# Protein content of plasma extracellular vesicles from sham-injured female C57BL/6 mice (rows 1–337 of 674)

Extracellular vesicles, mainly microvesicles, were pelleted by centrifugation from the blood plasma of female C57BL/6 mice 72 hours after a sham procedure. These mice were anesthetized, shaved on the back, given morphine and fluid resuscitation like the burned animals, but without contact with the heated rod. They served as controls in a model of a 20% body surface area burn.

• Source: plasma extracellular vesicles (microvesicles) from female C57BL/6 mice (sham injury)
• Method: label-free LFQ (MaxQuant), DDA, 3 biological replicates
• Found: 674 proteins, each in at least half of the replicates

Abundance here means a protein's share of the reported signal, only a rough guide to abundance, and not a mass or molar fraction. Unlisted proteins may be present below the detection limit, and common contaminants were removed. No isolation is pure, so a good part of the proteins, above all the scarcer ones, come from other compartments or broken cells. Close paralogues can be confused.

rank	symbol	protein name	amount (%)	seen in
1	Alb	Albumin	49	3/3
2	Fgg	Fibrinogen gamma chain	4.2	3/3
3	Hba	Hemoglobin subunit alpha	4.1	3/3
4	Fgb	Fibrinogen beta chain	3.8	3/3
5	Fga	Fibrinogen alpha chain	3.6	3/3
6	Apoa2	Apolipoprotein A-II	3.2	3/3
7	Hbb-b1	Hemoglobin subunit beta-1	2.7	3/3
8	Apoa1	Apolipoprotein A-I	2.2	3/3
9	Ighm	Immunoglobulin heavy constant mu	1.8	3/3
10	Pzp	Pregnancy zone protein	1.7	3/3
11	Tf	Serotransferrin	1.5	3/3
12	Kng1	Kininogen-1	1.3	3/3
13	C3	Complement C3	1.3	3/3
14	Actb	Actin, cytoplasmic 1	1.2	3/3
15	Igkc	Immunoglobulin kappa constant	1	3/3
16	Itih4	Inter alpha-trypsin inhibitor, heavy chain 4	0.86	3/3
17	Ahsg	Alpha-2-HS-glycoprotein	0.78	3/3
18	Apoe	Apolipoprotein E	0.74	3/3
19	Serpina3k	Serine protease inhibitor A3K	0.72	3/3
20	Clu	Clusterin	0.69	3/3
21	Apoc3	Apolipoprotein C-III	0.61	3/3
22	Apoa4	Apolipoprotein A-IV	0.58	3/3
23	Slc4a1	Band 3 anion transport protein	0.52	3/3
24	Mug1	Murinoglobulin-1	0.48	3/3
25	Itga2b	Integrin alpha-IIb	0.42	3/3
26	Flna	Filamin-A	0.39	3/3
27	Hpx	Hemopexin	0.36	3/3
28	Ces1c	Carboxylesterase 1C	0.34	3/3
29	Tln1	Talin-1	0.34	3/3
30	H2-Q10	H-2 class I histocompatibility antigen, Q10 alpha chain	0.32	3/3
31	Gsn	Gelsolin	0.29	3/3
32	Cd9	CD9 antigen	0.28	3/3
33	Fn1	Fibronectin	0.28	3/3
34	Gc	Vitamin D-binding protein	0.26	3/3
35	Plg	Plasminogen	0.21	3/3
36	C4b	Complement C4-B	0.2	3/3
37	Vtn	Vitronectin	0.17	3/3
38	Tfrc	Transferrin receptor protein 1	0.16	3/3
39	Itgb3	Integrin beta-3	0.15	3/3
40	Cp	Ceruloplasmin	0.13	3/3
41	Apob	Apolipoprotein B-100	0.13	3/3
42	C1qa	Complement C1q subcomponent subunit A	0.13	3/3
43	Gapdh	Glyceraldehyde-3-phosphate dehydrogenase	0.13	3/3
44	Cfh	Complement factor H	0.13	3/3
45	Itih2	Inter-alpha-trypsin inhibitor heavy chain H2	0.13	3/3
46	Atp2a3	Sarcoplasmic/endoplasmic reticulum calcium ATPase 3	0.13	3/3
47	Cltc	Clathrin heavy chain 1	0.12	3/3
48	Banf1	Barrier-to-autointegration factor	0.11	3/3
49	Rap1b	Ras-related protein Rap-1b	0.11	3/3
50	Cd5l	CD5 antigen-like	0.11	3/3
51	Itgb1	Integrin beta-1	0.11	3/3
52	Ank1	Ankyrin-1	0.11	3/3
53	Myh9	Myosin-9	0.11	3/3
54	Apoh	Beta-2-glycoprotein 1	0.1	3/3
55	Atp2a1	Sarcoplasmic/endoplasmic reticulum calcium ATPase 1	0.1	3/3
56	Acta1/Actc1/Acta2/…	Actin, alpha skeletal muscle	0.098	3/3
57	Serpina1b	Alpha-1-antitrypsin 1-2	0.095	3/3
58	Spta1	Spectrin alpha chain, erythrocytic 1	0.092	3/3
59	Ywhaz	14-3-3 protein zeta/delta	0.091	3/3
60	Pon1	Serum paraoxonase/arylesterase 1	0.086	3/3
61	Serpinc1	Antithrombin-III	0.082	3/3
62	Cfd	Complement factor D	0.081	3/3
63	F5	Coagulation factor V	0.079	3/3
64	Stom	Stomatin	0.077	3/3
65	Serpina1a	Alpha-1-antitrypsin 1-1	0.076	3/3
66	Anxa2	Annexin A2	0.073	3/3
67	Pltp	Phospholipid transfer protein	0.07	3/3
68	Mbl2	Mannose-binding protein C	0.069	3/3
69	F2	Prothrombin	0.064	3/3
70	Emilin1	EMILIN-1	0.062	3/3
71	Ppia	Peptidyl-prolyl cis-trans isomerase A	0.062	3/3
72	Thbs1	Thrombospondin-1	0.062	3/3
73	Anxa5	Annexin A5	0.061	3/3
74	Prdx2	Peroxiredoxin-2	0.06	3/3
75	A1bg	Alpha-1B-glycoprotein	0.059	3/3
76	Sptb	Spectrin beta chain, erythrocytic	0.059	3/3
77	Hspa8	Heat shock cognate 71 kDa protein	0.057	3/3
78	P06330	Ig heavy chain V region AC38 205.12	0.054	3/3
79	Apoc1	Apolipoprotein C-I	0.054	3/3
80	Fermt3	Fermitin family homolog 3	0.054	3/3
81	Itih1	Inter-alpha-trypsin inhibitor heavy chain H1	0.054	3/3
82	Serpina1d	Alpha-1-antitrypsin 1-4	0.053	3/3
83	Atp5f1b	ATP synthase F(1) complex catalytic subunit beta, mitochondrial	0.051	3/3
84	C1qc	Complement C1q subcomponent subunit C	0.049	3/3
85	Hbb-b2	Hemoglobin subunit beta-2	0.049	2/3
86	Hrg	Histidine-rich glycoprotein	0.049	3/3
87	C1qb	Complement C1q subcomponent subunit B	0.045	3/3
88	Ywhah	14-3-3 protein eta	0.045	3/3
89	P01878	Ig alpha chain C region	0.044	3/3
90	Gnb2	Guanine nucleotide-binding protein G(I)/G(S)/G(T) subunit beta-2	0.043	3/3
91	Ighg1	Ig gamma-1 chain C region secreted form	0.041	3/3
92	Ttr	Transthyretin	0.04	3/3
93	B2m	Beta-2-microglobulin	0.04	3/3
94	Apom	Apolipoprotein M	0.04	3/3
95	Vcp	Transitional endoplasmic reticulum ATPase	0.039	3/3
96	Gnai2	Guanine nucleotide-binding protein G(i) subunit alpha-2	0.038	3/3
97	Pdia3	Protein disulfide-isomerase A3	0.038	3/3
98	Jchain	Immunoglobulin J chain	0.038	3/3
99	Vwf	von Willebrand factor	0.038	3/3
100	Vcl	Vinculin	0.036	3/3
101	Gp9	Platelet glycoprotein IX	0.035	3/3
102	Tuba1b	Tubulin alpha-1B chain	0.035	3/3
103	Slc2a3	Solute carrier family 2, facilitated glucose transporter member 3	0.035	3/3
104	Pkm	Pyruvate kinase PKM	0.034	3/3
105	Anxa6	Annexin A6	0.034	3/3
106	Atp1a1	Sodium/potassium-transporting ATPase subunit alpha-1	0.033	3/3
107	Myl6	Myosin light polypeptide 6	0.033	3/3
108	Cfp	Properdin	0.033	3/3
109	Eef1a1/Eef1a2	Elongation factor 1-alpha 1	0.032	3/3
110	Hspa5	Endoplasmic reticulum chaperone BiP	0.031	3/3
111	Tubb1	Tubulin beta-1 chain	0.03	3/3
112	Uba52/Rps27a/Ubb/…	Ubiquitin-ribosomal protein eL40 fusion protein	0.03	3/3
113	P01723	Ig lambda-1 chain V region	0.029	3/3
114	Epb41	Protein 4.1	0.029	3/3
115	Tubb4b/Tubb4a	Tubulin beta-4B chain	0.028	3/3
116	Itih3	Inter-alpha-trypsin inhibitor heavy chain H3	0.027	3/3
117	Atp5f1a	ATP synthase F(1) complex subunit alpha, mitochondrial	0.027	3/3
118	Rasa3	Ras GTPase-activating protein 3	0.027	3/3
119	Canx	Calnexin	0.027	3/3
120	F13a1	Coagulation factor XIII A chain	0.027	3/3
121	Itga6	Integrin alpha-6	0.026	3/3
122	P01631	Ig kappa chain V-II region 26-10	0.025	3/3
123	Cfb	Complement factor B	0.024	3/3
124	Pdcd6ip	Programmed cell death 6-interacting protein	0.023	3/3
125	Mvp	Major vault protein	0.023	3/3
126	Ghrl	Appetite-regulating hormone	0.022	2/3
127	Serpinf2	Alpha-2-antiplasmin	0.022	3/3
128	Tbxas1	Thromboxane-A synthase	0.022	3/3
129	Mpp1	55 kDa erythrocyte membrane protein	0.022	3/3
130	Itga2	Integrin alpha-2	0.022	3/3
131	Aldoa	Fructose-bisphosphate aldolase A	0.021	3/3
132	Gpld1	Phosphatidylinositol-glycan-specific phospholipase D	0.021	3/3
133	Gp1bb	Platelet glycoprotein Ib beta chain	0.021	3/3
134	Fetub	Fetuin-B	0.021	3/3
135	Plek	Pleckstrin	0.021	3/3
136	Gnb1	Guanine nucleotide-binding protein G(I)/G(S)/G(T) subunit beta-1	0.021	3/3
137	Hist1h2bp/H2bc12/H2bc4/…	Histone H2B type 1-P	0.02	3/3
138	Mmrn1	Multimerin-1	0.02	3/3
139	Aqp1	Aquaporin-1	0.02	3/3
140	Hsp90b1	Endoplasmin	0.02	3/3
141	Cap1	Adenylyl cyclase-associated protein 1	0.019	3/3
142	Bsg	Basigin	0.019	3/3
143	Qsox1	Sulfhydryl oxidase 1	0.018	3/3
144	Ehd1	EH domain-containing protein 1	0.018	3/3
145	P01654	Ig kappa chain V-III region PC 2880/PC 1229	0.018	3/3
146	P18526	Ig heavy chain V region 345	0.017	3/3
147	Anxa1	Annexin A1	0.017	3/3
148	Cd36	Platelet glycoprotein 4	0.017	3/3
149	Cfl1	Cofilin-1	0.017	3/3
150	Iglc2	Ig lambda-2 chain C region	0.017	3/3
151	H2ac12/H2aj/H2ac15/…	Histone H2A type 1-H	0.016	3/3
152	Rpn1	Dolichyl-diphosphooligosaccharide--protein glycosyltransferase subunit 1	0.016	3/3
153	Cfi	Complement factor I	0.016	3/3
154	P01843	Ig lambda-1 chain C region	0.015	3/3
155	Rab1a	Ras-related protein Rab-1A	0.015	3/3
156	F13b	Coagulation factor XIII B chain	0.015	3/3
157	Ngp	Neutrophilic granule protein	0.015	3/3
158	Gnaq	Guanine nucleotide-binding protein G(q) subunit alpha	0.015	3/3
159	S100a11	Protein S100-A11	0.015	3/3
160	Cpn2	Carboxypeptidase N subunit 2	0.015	3/3
161	Epb42	Protein 4.2	0.015	3/3
162	Clec1b	C-type lectin domain family 1 member B	0.014	3/3
163	Tpm4	Tropomyosin alpha-4 chain	0.014	3/3
164	Mdh2	Malate dehydrogenase, mitochondrial	0.014	3/3
165	Afm	Afamin	0.014	3/3
166	Camp	Cathelicidin antimicrobial peptide	0.014	3/3
167	Rps17	Small ribosomal subunit protein eS17	0.013	3/3
168	Slc25a5	ADP/ATP translocase 2	0.013	3/3
169	Apoc2	Apolipoprotein C-II	0.013	3/3
170	Msn	Moesin	0.013	3/3
171	Ddost	Dolichyl-diphosphooligosaccharide--protein glycosyltransferase 48 kDa subunit	0.013	3/3
172	Tagln2	Transgelin-2	0.013	3/3
173	Rab27b	Ras-related protein Rab-27B	0.012	3/3
174	Apof	Apolipoprotein F	0.012	3/3
175	Ighg2b	Immunoglobulin heavy constant gamma 2B	0.012	3/3
176	Stxbp2	Syntaxin-binding protein 2	0.012	3/3
177	Serpina3m	Serine protease inhibitor A3M	0.012	3/3
178	Lipc	Hepatic triacylglycerol lipase	0.012	3/3
179	Klkb1	Plasma kallikrein	0.012	3/3
180	Snca	Alpha-synuclein	0.012	3/3
181	Man1a1	Mannosyl-oligosaccharide 1,2-alpha-mannosidase IA	0.012	3/3
182	Ilk	Scaffold protein ILK	0.012	3/3
183	P01799	Ig heavy chain V-III region ABE-47N	0.012	3/3
184	Ywhae	14-3-3 protein epsilon	0.011	3/3
185	Ambp	Protein AMBP	0.011	3/3
186	Hsd17b12	Very-long-chain 3-oxoacyl-CoA reductase	0.011	3/3
187	Lifr	Leukemia inhibitory factor receptor	0.011	3/3
188	P4hb	Protein disulfide-isomerase	0.011	3/3
189	Itgb2	Integrin beta-2	0.011	3/3
190	Rac1	Ras-related C3 botulinum toxin substrate 1	0.011	3/3
191	Cdc42	Cell division control protein 42 homolog	0.011	3/3
192	Slc14a1	Urea transporter 1	0.01	3/3
193	Rab11a/Rab11b	Ras-related protein Rab-11A	0.01	3/3
194	Rab5c	Ras-related protein Rab-5C	0.0099	3/3
195	Tmed10	Transmembrane emp24 domain-containing protein 10	0.0099	3/3
196	Cyb5a	Cytochrome b5	0.0097	3/3
197	Rsu1	Ras suppressor protein 1	0.0096	3/3
198	Azgp1	Zinc-alpha-2-glycoprotein	0.0093	3/3
199	Gnaz	Guanine nucleotide-binding protein G(z) subunit alpha	0.0093	3/3
200	Inhca	Inhibitor of carbonic anhydrase	0.0091	3/3
201	Clta	Clathrin light chain A	0.009	3/3
202	Lgals3bp	Galectin-3-binding protein	0.009	3/3
203	Egfr	Epidermal growth factor receptor	0.009	3/3
204	P01864	Ig gamma-2A chain C region secreted form	0.0088	3/3
205	Lyn	Tyrosine-protein kinase Lyn	0.0088	3/3
206	Arhgdib	Rho GDP-dissociation inhibitor 2	0.0086	3/3
207	P04944	Ig kappa chain V-VI region NQ5-78.2.6	0.0085	3/3
208	Jup	Junction plakoglobin	0.0084	3/3
209	Cat	Catalase	0.0083	3/3
210	Capn5	Calpain-5	0.0083	3/3
211	Mtco2	Cytochrome c oxidase subunit 2	0.008	3/3
212	Saa4	Serum amyloid A-4 protein	0.008	3/3
213	Capns1	Calpain small subunit 1	0.0079	3/3
214	Rab10	Ras-related protein Rab-10	0.0079	3/3
215	Psap	Prosaposin	0.0078	3/3
216	Serping1	Plasma protease C1 inhibitor	0.0078	3/3
217	Prkca	Protein kinase C alpha type	0.0077	3/3
218	Anxa7	Annexin A7	0.0077	3/3
219	Rpn2	Dolichyl-diphosphooligosaccharide--protein glycosyltransferase subunit 2	0.0076	3/3
220	Adam10	Disintegrin and metalloproteinase domain-containing protein 10	0.0076	3/3
221	Calr	Calreticulin	0.0076	3/3
222	Atp2a2	Sarcoplasmic/endoplasmic reticulum calcium ATPase 2	0.0075	3/3
223	Postn	Periostin	0.0075	3/3
224	Glul	Glutamine synthetase	0.0073	3/3
225	Ywhag	14-3-3 protein gamma	0.0072	3/3
226	Alox12	Polyunsaturated fatty acid lipoxygenase ALOX12	0.0072	3/3
227	Pfn1	Profilin-1	0.0071	3/3
228	Rab14	Ras-related protein Rab-14	0.007	3/3
229	Sec22b	Vesicle-trafficking protein SEC22b	0.0069	3/3
230	Aldh2	Aldehyde dehydrogenase, mitochondrial	0.0067	3/3
231	Tuba4a	Tubulin alpha-4A chain	0.0067	3/3
232	Tspan8	Tetraspanin-8	0.0066	3/3
233	P01645	Ig kappa chain V-V region HP 93G7	0.0066	3/3
234	Ecm1	Extracellular matrix protein 1	0.0066	3/3
235	Cpn1	Carboxypeptidase N catalytic chain	0.0064	3/3
236	Bag2	BAG family molecular chaperone regulator 2	0.0064	3/3
237	C8b	Complement component C8 beta chain	0.0063	3/3
238	Serpina3n	Serine protease inhibitor A3N	0.0062	3/3
239	Cd81	CD81 antigen	0.0061	3/3
240	Ptprc	Receptor-type tyrosine-protein phosphatase C	0.0061	3/3
241	Acaa1a/Acaa1b	3-ketoacyl-CoA thiolase A, peroxisomal	0.0061	3/3
242	P03987	Ig gamma-3 chain C region	0.0061	3/3
243	Cd47	Leukocyte surface antigen CD47	0.0061	3/3
244	F10	Coagulation factor X	0.0061	3/3
245	S100a10	Protein S100-A10	0.006	3/3
246	Gdi2	Rab GDP dissociation inhibitor beta	0.006	3/3
247	Obp1b	Odorant-binding protein 1b	0.006	3/3
248	Gp1ba	Platelet glycoprotein Ib alpha chain	0.0059	3/3
249	Calm3/Calm2/Calm1	Calmodulin-3	0.0059	3/3
250	Cd82	CD82 antigen	0.0058	3/3
251	Slc25a3	Solute carrier family 25 member 3	0.0058	3/3
252	Igkv9-120	Immunoglobulin kappa chain variable 9-120	0.0057	3/3
253	Ssr4	Translocon-associated protein subunit delta	0.0057	3/3
254	C8a	Complement component C8 alpha chain	0.0056	3/3
255	Itgal	Integrin alpha-L	0.0055	3/3
256	Lcat	Phosphatidylcholine-sterol acyltransferase	0.0054	3/3
257	Sri	Sorcin	0.0054	3/3
258	Ehd4	EH domain-containing protein 4	0.0054	3/3
259	Ptprj	Receptor-type tyrosine-protein phosphatase eta	0.0054	3/3
260	Coro1a	Coronin-1A	0.0053	3/3
261	Fabp4	Fatty acid-binding protein, adipocyte	0.0053	3/3
262	Vamp8	Vesicle-associated membrane protein 8	0.0052	3/3
263	C4bpa	C4b-binding protein	0.0052	3/3
264	Ptgs1	Prostaglandin G/H synthase 1	0.0051	3/3
265	Serpina1e	Alpha-1-antitrypsin 1-5	0.005	3/3
266	Apoc4	Apolipoprotein C-IV	0.005	3/3
267	Ldha	L-lactate dehydrogenase A chain	0.005	3/3
268	C1ra/C1rb	Complement C1r-A subcomponent	0.0049	3/3
269	Eno1	Alpha-enolase	0.0048	3/3
270	Zyx	Zyxin	0.0047	3/3
271	Bin2	Bridging integrator 2	0.0047	3/3
272	Lgals1	Galectin-1	0.0047	3/3
273	Rhoa	Transforming protein RhoA	0.0047	3/3
274	Mfge8	Lactadherin	0.0047	3/3
275	Cox6b1	Cytochrome c oxidase subunit 6B1	0.0046	3/3
276	Ca2	Carbonic anhydrase 2	0.0046	3/3
277	Hsp90ab1	Heat shock protein HSP 90-beta	0.0045	3/3
278	Stx7	Syntaxin-7	0.0044	3/3
279	Wdr1	WD repeat-containing protein 1	0.0044	3/3
280	Apoa5	Apolipoprotein A-V	0.0044	3/3
281	Hspb1	Heat shock protein beta-1	0.0043	3/3
282	Stim1	Stromal interaction molecule 1	0.0043	3/3
283	Ehd2	EH domain-containing protein 2	0.0043	3/3
284	Capn2	Calpain-2 catalytic subunit	0.0043	3/3
285	Masp1	Mannan-binding lectin serine protease 1	0.0042	3/3
286	Ces1d	Carboxylesterase 1D	0.0041	2/3
287	F12	Coagulation factor XII	0.0041	3/3
288	Tubb5	Tubulin beta-5 chain	0.0041	3/3
289	Vim	Vimentin	0.004	3/3
290	Lman1	Protein ERGIC-53	0.004	3/3
291	Fcer1g	High affinity immunoglobulin epsilon receptor subunit gamma	0.004	3/3
292	Steap3	Metalloreductase STEAP3	0.0039	3/3
293	Ighv1-62-3	Ig heavy chain V region 1-62-3	0.0039	3/3
294	Tmed9	Transmembrane emp24 domain-containing protein 9	0.0038	3/3
295	Hspd1	60 kDa heat shock protein, mitochondrial	0.0038	3/3
296	P01812	Ig heavy chain V region MOPC 173	0.0038	3/3
297	Actr3	Actin-related protein 3	0.0038	3/3
298	Sdcbp	Syntenin-1	0.0038	3/3
299	Rab7a	Ras-related protein Rab-7a	0.0038	3/3
300	Vdac1	Non-selective voltage-gated ion channel VDAC1	0.0038	3/3
301	Cox5a	Cytochrome c oxidase subunit 5A, mitochondrial	0.0037	3/3
302	Kras	GTPase KRas	0.0037	3/3
303	Dsp	Desmoplakin	0.0037	2/3
304	Ndufa8	NADH dehydrogenase [ubiquinone] 1 alpha subcomplex subunit 8	0.0037	2/3
305	Snap23	Synaptosomal-associated protein 23	0.0036	3/3
306	P01660	Ig kappa chain V-III region PC 3741/TEPC 111	0.0036	3/3
307	Atp2b4	Plasma membrane calcium-transporting ATPase 4	0.0036	3/3
308	Ltbp1	Latent-transforming growth factor beta-binding protein 1	0.0036	3/3
309	C5	Complement C5	0.0036	3/3
310	H2-D1	H-2 class I histocompatibility antigen, D-B alpha chain	0.0036	3/3
311	Slc3a2	Amino acid transporter heavy chain SLC3A2	0.0036	3/3
312	Treml1	Trem-like transcript 1 protein	0.0035	3/3
313	Rab1b	Ras-related protein Rab-1B	0.0035	3/3
314	Capn1	Calpain-1 catalytic subunit	0.0035	3/3
315	H4c1	Histone H4	0.0035	3/3
316	Phgdh	D-3-phosphoglycerate dehydrogenase	0.0034	2/3
317	Prdx1	Peroxiredoxin-1	0.0034	3/3
318	Stx12	Syntaxin-12	0.0034	3/3
319	Tgfb1	Transforming growth factor beta-1 proprotein	0.0033	3/3
320	Rtn4	Reticulon-4	0.0033	3/3
321	Uqcrc1	Cytochrome b-c1 complex subunit 1, mitochondrial	0.0033	3/3
322	Blvrb	Flavin reductase (NADPH)	0.0032	3/3
323	Ckb	Creatine kinase B-type	0.0032	3/3
324	H2-K1	H-2 class I histocompatibility antigen, K-B alpha chain	0.0032	3/3
325	Src	Proto-oncogene tyrosine-protein kinase Src	0.0032	3/3
326	Sytl4	Synaptotagmin-like protein 4	0.0031	3/3
327	Rab8b	Ras-related protein Rab-8B	0.0031	3/3
328	P01638	Ig kappa chain V-V region L6	0.0031	3/3
329	Tpi1	Triosephosphate isomerase	0.0031	3/3
330	Orm1	Alpha-1-acid glycoprotein 1	0.0031	3/3
331	Rps18	Small ribosomal subunit protein uS13	0.0031	3/3
332	Rab6a	Ras-related protein Rab-6A	0.0031	3/3
333	Cavin2	Caveolae-associated protein 2	0.003	3/3
334	Stx11	Syntaxin-11	0.003	3/3
335	Tgm2	Protein-glutamine gamma-glutamyltransferase 2	0.003	3/3
336	Cox4i1	Cytochrome c oxidase subunit 4 isoform 1, mitochondrial	0.0029	3/3
337	Anxa3	Annexin A3	0.0029	3/3

Albumin, fibrinogens and apolipoproteins lead the list, reflecting plasma proteins carried into the vesicle pellet. Platelet proteins such as integrin alpha-IIb and beta-3, talin-1, CD9 and glycoprotein Ib beta point to platelet-derived microvesicles. Hemoglobin and the red cell anion exchanger band 3 indicate a red blood cell contribution.